Uncharacterized protein (LRP2), Gallus gallus

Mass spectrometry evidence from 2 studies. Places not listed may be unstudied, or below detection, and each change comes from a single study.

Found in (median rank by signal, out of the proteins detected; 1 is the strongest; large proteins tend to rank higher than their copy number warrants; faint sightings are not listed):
* midbrain — no. 1700 of 5800 (1 study)

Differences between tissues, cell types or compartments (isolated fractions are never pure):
* migrasomes (collagen) vs cell body, in Gallus gallus embryo cells: 1.9x higher (n=3)
* migrasomes (trypsin) vs cell body, in Gallus gallus embryo cells: 2.1x higher (n=2)